**yflT (General stress protein 17M) in Bacillus subtilis**

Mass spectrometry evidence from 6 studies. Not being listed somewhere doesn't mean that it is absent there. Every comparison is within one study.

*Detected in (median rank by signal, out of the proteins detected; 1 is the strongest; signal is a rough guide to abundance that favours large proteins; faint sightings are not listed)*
• pellicle biofilm | rank 290 of 2500 (1 study)
• spores and germinating cells | rank 660 of 1500 (1 study)

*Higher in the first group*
• Bacillus subtilis strain 168 (KM0) cells grown in mineral salt medium | 75 g/L surfactin (10 min) vs untreated | 5-fold (n=3)
• cytosolic proteins of Bacillus subtilis 168 trp+ grown in Belitsky minimal medium | 1 mM diamide for 1 h vs untreated control | 3.8-fold (n=3)
• Bacillus subtilis PY79 wild-type cells | 3% ethanol (60 min) vs untreated | 490-fold (n=3)
• Bacillus subtilis PY79 cells with clean deletion of rsbRA-rsbS and all other stressosome components | 3% ethanol (60 min) vs untreated, in stressosome deletion strain | quantified only in Deletion ethanol (n=3)
• Bacillus subtilis PY79 cells with stop codons in rsbRA and rsbS and deletion of other stressosome components | 3% ethanol (60 min) vs untreated, in rsbRA/rsbS stop-codon strain | quantified only in Stop ethanol (n=3)
• Bacillus subtilis cultures grown in LB medium at 37 °C | 15 min at 54 °C vs before heat shock, wild type | 37-fold (n=3)
• Bacillus subtilis cultures grown in LB medium at 37 °C | 30 min at 54 °C vs before heat shock, wild type | 33-fold (n=3)
• Bacillus subtilis cultures grown in LB medium at 37 °C | 60 min at 54 °C vs before heat shock, wild type | 16-fold (n=3)
• Bacillus subtilis cultures grown in LB medium at 37 °C | 15 min at 54 °C vs before heat shock, ymcA deletion | 17-fold (n=3); this study has 2 more such comparisons
• Bacillus subtilis 168 cells grown in LB | transition phase vs late exponential phase, wild type | 5.2-fold (n=4)
• Bacillus subtilis 168 cells grown in LB | transition phase vs late exponential phase, ymcA deletion | 5.2-fold (n=4)
• Bacillus subtilis 168 cells grown in LB | transition phase vs late exponential phase, (p)ppGpp0 mutant | 29-fold (n=4)
• Bacillus subtilis 168 cells grown in LB | transition phase vs late exponential phase, (p)ppGpp0 ymcA double mutant | quantified only in ppGpp0 ΔymcA transition (n=4)
• Bacillus subtilis 168 cells grown in LB | ymcA deletion vs wild type, late exponential phase | 2.1-fold (n=4)

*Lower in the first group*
• pellicle biofilm of Bacillus subtilis NCIB 3610 | 20 h vs 8 h of biofilm growth | 25-fold (n=3)
• pellicle biofilm of Bacillus subtilis NCIB 3610 | 32 h vs 8 h of biofilm growth | 9.8-fold (n=3)